**Canis lupus CAMK2D Calcium/calmodulin dependent protein kinase II delta**

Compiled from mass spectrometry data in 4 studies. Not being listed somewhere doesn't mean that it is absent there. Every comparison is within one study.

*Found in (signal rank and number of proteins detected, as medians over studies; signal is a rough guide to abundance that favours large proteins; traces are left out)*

MDCK cells (Canis lupus familiaris with Influenza A virus)  rank 500 of 1300 (1 study)
SI-6 cells (Canis lupus familiaris with Influenza A virus)  rank 520 of 1300 (1 study)
endothelial colony-forming cells  rank 1500 of 7200 (1 study)
mammary tumor  rank 800 of 2000 (1 study)

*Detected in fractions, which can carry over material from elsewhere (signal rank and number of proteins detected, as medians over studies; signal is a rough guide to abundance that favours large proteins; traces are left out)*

distal colon, mucus  rank 660 of 3600 (1 study)
proximal colon, mucus  rank 770 of 3200 (1 study)
ileum, mucus  rank 840 of 3100 (1 study)
cecum, mucus  rank 790 of 2700 (1 study)
jejunum, mucus  rank 950 of 3500 (1 study)
duodenum, mucus  rank 970 of 3300 (1 study)